# Subcellular compartment map of human A549 lung adenocarcinoma cells 12 hours after 6 Gy X-ray irradiation (rows 1–383 of 3065)

Human A549 lung adenocarcinoma cells were exposed to 6 Gy of X-rays, a dose that causes DNA double-strand breaks and oxidative damage. Twelve hours later they were gently lysed and fractionated by differential ultracentrifugation. Protein profiles across the resulting pellets were measured with isobaric tags and matched to marker proteins to assign each protein a compartment. Comparing this map with sham-treated cells shows which proteins may relocate after radiation.

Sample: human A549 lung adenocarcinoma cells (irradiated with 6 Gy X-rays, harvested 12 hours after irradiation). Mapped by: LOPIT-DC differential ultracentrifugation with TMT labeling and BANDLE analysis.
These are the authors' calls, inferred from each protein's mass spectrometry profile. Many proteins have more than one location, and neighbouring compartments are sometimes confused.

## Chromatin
Actin-like protein 6A (ACTL6A); Activity-dependent neuroprotector homeobox protein (ADNP); Protein ELYS (AHCTF1); AT-rich interactive domain-containing protein 1A (ARID1A); Cyclic AMP-dependent transcription factor ATF-1 (ATF1); Transcriptional regulator ATRX (ATRX); Ataxin-7-like protein 3 (ATXN7L3); Bromodomain adjacent to zinc finger domain protein 1A (BAZ1A); Tyrosine-protein kinase BAZ1B (BAZ1B); B-cell CLL/lymphoma 7 protein family member B (BCL7B); Nucleosome-remodeling factor subunit BPTF (BPTF); Bromodomain-containing protein 3 (BRD3); Bromodomain-containing protein 4 (BRD4); UPF0461 protein C5orf24 (C5orf24); Chromobox protein homolog 3 (CBX3); Chromobox protein homolog 5 (CBX5); Chromobox protein homolog 8 (CBX8); CCAAT/enhancer-binding protein beta (CEBPB); Major centromere autoantigen B (CENPB); Centromere protein V (CENPV); Centrosomal protein of 55 kDa (CEP55): UniProt gives cytoplasm and cytoskeleton; Centrin-2 (CETN2); Chromosome alignment-maintaining phosphoprotein 1 (CHAMP1); Chromodomain-helicase-DNA-binding protein 2 (CHD2); Chromodomain-helicase-DNA-binding protein 3 (CHD3); Chromodomain-helicase-DNA-binding protein 4 (CHD4); Cip1-interacting zinc finger protein (CIZ1); N-acylneuraminate cytidylyltransferase (CMAS); Cyclic AMP-responsive element-binding protein 1 (CREB1); Transcriptional repressor CTCF (CTCF).
CTD small phosphatase-like protein 2 (CTDSPL2); Homeobox protein cut-like 1 (CUX1); DNA damage-binding protein 2 (DDB2); Protein DEK (DEK); Death-inducer obliterator 1 (DIDO1); DNA methyltransferase 1-associated protein 1 (DMAP1); DNA (cytosine-5)-methyltransferase 1 (DNMT1); Deoxynucleotidyltransferase terminal-interacting protein 1 (DNTTIP1); Deoxynucleotidyltransferase terminal-interacting protein 2 (DNTTIP2); Zinc finger protein ubi-d4 (DPF2); Histone-lysine N-methyltransferase EHMT1 (EHMT1); Histone-lysine N-methyltransferase EHMT2 (EHMT2); Emerin (EMD); Transcription and mRNA export factor ENY2 (ENY2); E1A-binding protein p400 (EP400); Forkhead box protein K2 (FOXK2); Transcriptional repressor p66-alpha (GATAD2A); Transcriptional repressor p66-beta (GATAD2B); Cytokine-like nuclear factor N-PAC (GLYR1); General transcription factor II-I (GTF2I); General transcription factor 3C polypeptide 2 (GTF3C2); Histone H1.0 (H1-0); Histone H1.10 (H1-10); Histone H1.2 (H1-2); Histone H1.3 (H1-3); Histone H1.4 (H1-4); Histone H1.5 (H1-5); Histone H2A type 2-A (H2AC18); Histone H2A type 2-B (H2AC21); Histone H2AX (H2AX).
Histone H2A.V (H2AZ2); Histone H2B type 2-F (H2BC18); Histone H2B type 3-B (H2BC26); Histone H3.3 (H3-3A); Histone H3.2 (H3C15); Histone H4 (H4C1); Histone deacetylase 1 (HDAC1); Hepatoma-derived growth factor-related protein 3 (HDGFL3); High mobility group protein HMG-I/HMG-Y (HMGA1); High mobility group protein HMGI-C (HMGA2); High mobility group protein B1 (HMGB1); High mobility group protein B2 (HMGB2); High mobility group protein B3 (HMGB3); Non-histone chromosomal protein HMG-14 (HMGN1); Non-histone chromosomal protein HMG-17 (HMGN2); High mobility group nucleosome-binding domain-containing protein 3 (HMGN3); High mobility group nucleosome-binding domain-containing protein 4 (HMGN4); Heterogeneous nuclear ribonucleoproteins C1/C2 (HNRNPC); Heterogeneous nuclear ribonucleoprotein U-like protein 2 (HNRNPUL2); Heterochromatin protein 1-binding protein 3 (HP1BP3); Inhibitor of growth protein 5 (ING5); Inositol 1,4,5-trisphosphate receptor-interacting protein (ITPRIP); Transcription factor Jun (JUN); Transcription factor JunB (JUNB); Transcription factor JunD (JUND); Histone acetyltransferase KAT7 (KAT7); Lysine-specific demethylase 2A (KDM2A); Histone-lysine N-methyltransferase 2B (KMT2B); Delta(14)-sterol reductase LBR (LBR); Inner nuclear membrane protein Man1 (LEMD3).
DNA ligase 3 (LIG3); Prelamin-A/C (LMNA); Lamin-B1 (LMNB1); Lamin-B2 (LMNB2); Leucine-rich repeat and WD repeat-containing protein 1 (LRWD1); Core histone macro-H2A.1 (MACROH2A1); Core histone macro-H2A.2 (MACROH2A2); Protein max (MAX); Methyl-CpG-binding domain protein 3 (MBD3); MBT domain-containing protein 1 (MBTD1); Germinal-center associated nuclear protein (MCM3AP); Mediator of DNA damage checkpoint protein 1 (MDC1); Methyl-CpG-binding protein 2 (MECP2); Mitotic deacetylase-associated SANT domain protein (MIDEAS); Proliferation marker protein Ki-67 (MKI67); MORC family CW-type zinc finger protein 3 (MORC3); Mortality factor 4-like protein 1 (MORF4L1); M-phase phosphoprotein 8 (MPHOSPH8); Metastasis-associated protein MTA1 (MTA1); Metastasis-associated protein MTA2 (MTA2); Metastasis-associated protein MTA3 (MTA3); Myelin expression factor 2 (MYEF2); Nucleoporin NDC1 (NDC1); Nuclear envelope integral membrane protein 1 (NEMP1); Nuclear factor 1 C-type (NFIC); Nuclear transcription factor Y subunit alpha (NFYA); Nucleolar and coiled-body phosphoprotein 1 (NOLC1); Non-POU domain-containing octamer-binding protein (NONO); Histone-lysine N-methyltransferase NSD3 (NSD3); E3 SUMO-protein ligase NSE2 (NSMCE2).
Non-structural maintenance of chromosomes element 4 homolog A (NSMCE4A); Nuclear mitotic apparatus protein 1 (NUMA1); Nuclear pore complex protein Nup107 (NUP107); Nuclear pore complex protein Nup133 (NUP133); Nuclear pore complex protein Nup153 (NUP153); Nuclear pore complex protein Nup155 (NUP155); Nuclear pore complex protein Nup160 (NUP160); Nucleoporin NUP188 (NUP188); Nuclear pore complex protein Nup205 (NUP205); Nuclear pore membrane glycoprotein 210 (NUP210); Nucleoporin NUP35 (NUP35); Nucleoporin Nup37 (NUP37); Nucleoporin Nup43 (NUP43); Nucleoporin p54 (NUP54); Nuclear pore complex protein Nup85 (NUP85); Nuclear pore complex protein Nup93 (NUP93); Nuclear pore complex protein Nup98-Nup96 (NUP98); Origin recognition complex subunit 2 (ORC2); Origin recognition complex subunit 3 (ORC3); Origin recognition complex subunit 4 (ORC4); Poly [ADP-ribose] polymerase 1 (PARP1); Sister chromatid cohesion protein PDS5 homolog B (PDS5B); Polyhomeotic-like protein 2 (PHC2); PHD finger protein 14 (PHF14); PHD finger protein 3 (PHF3); PH-interacting protein (PHIP); Bifunctional polynucleotide phosphatase/kinase (PNKP); Pogo transposable element with ZNF domain (POGZ); Periphilin-1 (PPHLN1); Neurabin-2 (PPP1R9B).
PC4 and SFRS1-interacting protein (PSIP1); Double-strand-break repair protein rad21 homolog (RAD21); Retinoic acid-induced protein 1 (RAI1); E3 SUMO-protein ligase RanBP2 (RANBP2); Ran GTPase-activating protein 1 (RANGAP1); Histone-binding protein RBBP4 (RBBP4); Histone-binding protein RBBP7 (RBBP7); RNA-binding protein 12B (RBM12B); RNA-binding protein 14 (RBM14); RNA-binding motif protein, X chromosome (RBMX); Regulator of chromosome condensation (RCC1); Replication factor C subunit 1 (RFC1); DNA-binding protein RFX5 (RFX5); Telomere-associated protein RIF1 (RIF1); E3 ubiquitin-protein ligase RNF169 (RNF169); E3 ubiquitin-protein ligase RING2 (RNF2); Remodeling and spacing factor 1 (RSF1); Retinoic acid receptor RXR-beta (RXRB); Sterile alpha motif domain-containing protein 1 (SAMD1); Sex comb on midleg-like protein 2 (SCML2); Sentrin-specific protease 1 (SENP1); Splicing factor, proline- and glutamine-rich (SFPQ); Paired amphipathic helix protein Sin3a (SIN3A); SWI/SNF-related matrix-associated actin-dependent regulator of chromatin subfamily A member 1 (SMARCA1); SWI/SNF-related matrix-associated actin-dependent regulator of chromatin subfamily A member 2 (SMARCA2); SWI/SNF-related matrix-associated actin-dependent regulator of chromatin subfamily A member 5 (SMARCA5); SWI/SNF-related matrix-associated actin-dependent regulator of chromatin subfamily B member 1 (SMARCB1); SWI/SNF-related matrix-associated actin-dependent regulator of chromatin subfamily D member 2 (SMARCD2); Structural maintenance of chromosomes protein 1A (SMC1A); Structural maintenance of chromosomes protein 3 (SMC3).
Structural maintenance of chromosomes protein 5 (SMC5); Structural maintenance of chromosomes protein 6 (SMC6); Structural maintenance of chromosomes flexible hinge domain-containing protein 1 (SMCHD1); Sphingomyelin phosphodiesterase 4 (SMPD4); Transcription factor Sp1 (SP1); Msx2-interacting protein (SPEN); 28S rRNA (uridine-N(3))-methyltransferase (SPOUT1); S1 RNA-binding domain-containing protein 1 (SRBD1); Helicase SRCAP (SRCAP); Serine/arginine-rich splicing factor 10 (SRSF10); Cohesin subunit SA-1 (STAG1); Cohesin subunit SA-2 (STAG2); SUN domain-containing protein 1 (SUN1); SUN domain-containing protein 2 (SUN2); Nesprin-1 (SYNE1); TATA-binding protein-associated factor 2N (TAF15); Transcription initiation factor TFIID subunit 4 (TAF4); Transcription initiation factor TFIID subunit 6 (TAF6); Protein TASOR 2 (TASOR2); Transcription factor 20 (TCF20); Telomeric repeat-binding factor 2 (TERF2); Telomeric repeat-binding factor 2-interacting protein 1 (TERF2IP); Alpha-globin transcription factor CP2 (TFCP2); Transmembrane protein 209 (TMEM209); Lamina-associated polypeptide 2, isoform alpha (TMPO); DNA topoisomerase 1 (TOP1); DNA topoisomerase 2-alpha (TOP2A); DNA topoisomerase 2-beta (TOP2B); Torsin-1A-interacting protein 1 (TOR1AIP1); TP53-binding protein 1 (TP53BP1).
Transformation/transcription domain-associated protein (TRRAP); Transcription termination factor 1 (TTF1); Nucleolar transcription factor 1 (UBTF); E3 ubiquitin-protein ligase UHRF2 (UHRF2); Upstream stimulatory factor 2 (USF2); Ubiquitin carboxyl-terminal hydrolase 3 (USP3); Probable U3 small nucleolar RNA-associated protein 11 (UTP11); Wings apart-like protein homolog (WAPL); Protein Wiz (WIZ); DNA repair protein complementing XP-C cells (XPC); DNA repair protein XRCC1 (XRCC1); Transcriptional repressor protein YY1 (YY1); Zinc finger homeobox protein 3 (ZFHX3); Zinc finger protein with KRAB and SCAN domains 1 (ZKSCAN1); Zinc finger MYM-type protein 2 (ZMYM2); Zinc finger MYM-type protein 4 (ZMYM4); Zinc finger MYND domain-containing protein 11 (ZMYND11); MYND-type zinc finger-containing chromatin reader ZMYND8 (ZMYND8); Zinc finger protein 143 (ZNF143); Zinc finger protein 148 (ZNF148); Zinc finger protein 280C (ZNF280C); Zinc finger protein 384 (ZNF384); Zinc finger protein 512 (ZNF512); Zinc finger protein 618 (ZNF618); Zinc finger protein 638 (ZNF638); Zinc finger protein 687 (ZNF687); Zinc finger protein 800 (ZNF800).

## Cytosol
Acetoacetyl-CoA synthetase (AACS); Alpha- and gamma-adaptin-binding protein p34 (AAGAB); Mth938 domain-containing protein (AAMDC); Angio-associated migratory cell protein (AAMP); Alanine--tRNA ligase, cytoplasmic (AARS1); Alanyl-tRNA editing protein Aarsd1 (AARSD1); L-aminoadipate-semialdehyde dehydrogenase-phosphopantetheinyl transferase (AASDHPPT); Putative protein-lysine deacylase ABHD14B (ABHD14B); Active breakpoint cluster region-related protein (ABR): UniProt gives cell projection and dendritic spine; BRISC complex subunit Abraxas 2 (ABRAXAS2); Acetyl-CoA carboxylase 1 (ACACA).
Acetyl-CoA acetyltransferase, cytosolic (ACAT2); Golgi resident protein GCP60 (ACBD3): UniProt gives Golgi and mitochondrion; Acyl-CoA-binding domain-containing protein 6 (ACBD6); Cytoplasmic aconitate hydratase (ACO1); Cytosolic acyl coenzyme A thioester hydrolase (ACOT7); Low molecular weight phosphotyrosine protein phosphatase (ACP1); Acetyl-coenzyme A synthetase, cytoplasmic (ACSS2); Actin, cytoplasmic 1 (ACTB); Beta-actin-like protein 2 (ACTBL2); Actin, alpha cardiac muscle 1 (ACTC1); Actin, cytoplasmic 2 (ACTG1).
Alpha-actinin-1 (ACTN1); Alpha-actinin-2 (ACTN2); Alpha-actinin-4 (ACTN4); Aminoacylase-1 (ACY1); Acylphosphatase-1 (ACYP1); Adenosine deaminase (ADA); Alcohol dehydrogenase class-3 (ADH5); Adipose-secreted signaling protein (ADISSP): UniProt gives secreted; Adenosine kinase (ADK); ADP-ribosylhydrolase ARH3 (ADPRS); Adenylosuccinate lyase (ADSL).
Adenylosuccinate synthetase isozyme 2 (ADSS2); Actin filament-associated protein 1-like 2 (AFAP1L2); Adenosylhomocysteinase (AHCY); Activator of 90 kDa heat shock protein ATPase homolog 1 (AHSA1); AH receptor-interacting protein (AIP); LIM domain-containing protein ajuba (AJUBA); Adenylate kinase isoenzyme 1 (AK1); A-kinase anchor protein 12 (AKAP12); A-kinase anchor protein 8-like (AKAP8L); Aldo-keto reductase family 1 member A1 (AKR1A1); Aldo-keto reductase family 1 member B1 (AKR1B1).
Aldo-keto reductase family 1 member B10 (AKR1B10): UniProt gives lysosome and secreted; Aldo-keto reductase family 1 member C2 (AKR1C2); Aldo-keto reductase family 1 member C3 (AKR1C3); Aflatoxin B1 aldehyde reductase member 2 (AKR7A2); Proline-rich AKT1 substrate 1 (AKT1S1); RAC-beta serine/threonine-protein kinase (AKT2); RAC-gamma serine/threonine-protein kinase (AKT3); Aldehyde dehydrogenase 1A1 (ALDH1A1); Retinaldehyde dehydrogenase 3 (ALDH1A3); Cytosolic 10-formyltetrahydrofolate dehydrogenase (ALDH1L1); Aldehyde dehydrogenase, dimeric NADP-preferring (ALDH3A1).
4-trimethylaminobutyraldehyde dehydrogenase (ALDH9A1); AMP deaminase 2 (AMPD2); Rabankyrin-5 (ANKFY1); Serine/threonine-protein phosphatase 6 regulatory ankyrin repeat subunit A (ANKRD28); Ankyrin repeat domain-containing protein 40 (ANKRD40); Ankyrin repeat and SAM domain-containing protein 3 (ANKS3); Acidic leucine-rich nuclear phosphoprotein 32 family member A (ANP32A); Acidic leucine-rich nuclear phosphoprotein 32 family member B (ANP32B); Acidic leucine-rich nuclear phosphoprotein 32 family member E (ANP32E); Annexin A1 (ANXA1); Annexin A11 (ANXA11).
Annexin A3 (ANXA3); Annexin A4 (ANXA4): UniProt gives zymogen granule membrane; Annexin A6 (ANXA6); Annexin A7 (ANXA7); Annexin A8-like protein 1 (ANXA8L1); AP-3 complex subunit beta-1 (AP3B1); AP-3 complex subunit delta-1 (AP3D1); AP-3 complex subunit mu-1 (AP3M1); AP-3 complex subunit sigma-1 (AP3S1); Acylamino-acid-releasing enzyme (APEH); Methylthioribulose-1-phosphate dehydratase (APIP).
DCC-interacting protein 13-alpha (APPL1); DCC-interacting protein 13-beta (APPL2); Adenine phosphoribosyltransferase (APRT); Coatomer subunit delta (ARCN1); ADP-ribosylation factor 1 (ARF1): UniProt gives Golgi and synapse; Brefeldin A-inhibited guanine nucleotide-exchange protein 1 (ARFGEF1); Arfaptin-2 (ARFIP2): UniProt gives Golgi; Rho GTPase-activating protein 1 (ARHGAP1); Rho GTPase-activating protein 18 (ARHGAP18); Rho GDP-dissociation inhibitor 1 (ARHGDIA); Rho guanine nucleotide exchange factor 10 (ARHGEF10).
Rho guanine nucleotide exchange factor 11 (ARHGEF11); E3 ubiquitin-protein ligase ARIH1 (ARIH1); E3 ubiquitin-protein ligase ARIH2 (ARIH2); Protein ARK2N (ARK2N): UniProt gives nucleus; ADP-ribosylation factor-like protein 2-binding protein (ARL2BP); ADP-ribosylation factor-like protein 3 (ARL3); Armadillo repeat-containing protein 6 (ARMC6); Damage-control phosphatase ARMT1 (ARMT1); Arpin (ARPIN): UniProt gives cell projection and lamellipodium; cAMP-regulated phosphoprotein 19 (ARPP19); Probable bifunctional dTTP/UTP pyrophosphatase/methyltransferase protein (ASMTL).
Asparagine synthetase [glutamine-hydrolyzing] (ASNS); Tether containing UBX domain for GLUT4 (ASPSCR1); Argininosuccinate synthase (ASS1); Arginyl-tRNA--protein transferase 1 (ATE1); Autophagy-related protein 101 (ATG101); Ubiquitin-like-conjugating enzyme ATG3 (ATG3); Autophagy protein 5 (ATG5); Ubiquitin-like modifier-activating enzyme ATG7 (ATG7); Bifunctional purine biosynthesis protein ATIC (ATIC); Copper transport protein ATOX1 (ATOX1); V-type proton ATPase catalytic subunit A (ATP6V1A).
V-type proton ATPase subunit B, brain isoform (ATP6V1B2); V-type proton ATPase subunit D (ATP6V1D); V-type proton ATPase subunit E 1 (ATP6V1E1); V-type proton ATPase subunit G 1 (ATP6V1G1): UniProt gives apical cell membrane; V-type proton ATPase subunit H (ATP6V1H); Ataxin-10 (ATXN10); Late secretory pathway protein AVL9 homolog (AVL9): UniProt gives recycling endosome and membrane; BRISC and BRCA1-A complex member 1 (BABAM1); BAG family molecular chaperone regulator 3 (BAG3); BAG family molecular chaperone regulator 4 (BAG4); BAG family molecular chaperone regulator 5 (BAG5).
Large proline-rich protein BAG6 (BAG6); Breast cancer anti-estrogen resistance protein 1 (BCAR1); Branched-chain-amino-acid aminotransferase, cytosolic (BCAT1); BRCA2 and CDKN1A-interacting protein (BCCIP); B-cell lymphoma/leukemia 10 (BCL10); Breakpoint cluster region protein (BCR): UniProt gives postsynaptic density and cell projection; Baculoviral IAP repeat-containing protein 2 (BIRC2); Bleomycin hydrolase (BLMH); Biliverdin reductase A (BLVRA); Flavin reductase (NADPH) (BLVRB); BCL2/adenovirus E1B 19 kDa protein-interacting protein 2 (BNIP2).
BolA-like protein 1 (BOLA1): UniProt gives mitochondrion; BolA-like protein 2 (BOLA2); 3'(2'),5'-bisphosphate nucleotidase 1 (BPNT1); Integrator complex assembly factor BRAT1 (BRAT1); Lys-63-specific deubiquitinase BRCC36 (BRCC3); BRI3-binding protein (BRI3BP): UniProt gives mitochondrion; BRO1 domain-containing protein BROX (BROX): UniProt gives nucleus; Transcription factor BTF3 homolog 4 (BTF3L4); Ester hydrolase C11orf54 (C11orf54); UPF0696 protein C11orf68 (C11orf68); Uncharacterized protein C9orf40 (C9orf40).
Carbonic anhydrase-related protein (CA8); Calcium-binding protein 39 (CAB39); CDK2-associated and cullin domain-containing protein 1 (CACUL1).

Chromatin assignments include remodellers and histone variants such as CHD3, ACTL6A and macroH2A.2, while SCARB2, LAMTOR1 and NAGLU sit in lysosomes and FADS2 and SEC11C in the ER, all as expected. The 'proteasome' and 'ribosome' classes reflect sedimentation behaviour of large complexes rather than strict membership, so translation factors and metabolic enzymes such as CAD also fall there. Assignments for organelles with similar sedimentation, such as peroxisomes and lysosomes, are less reliable.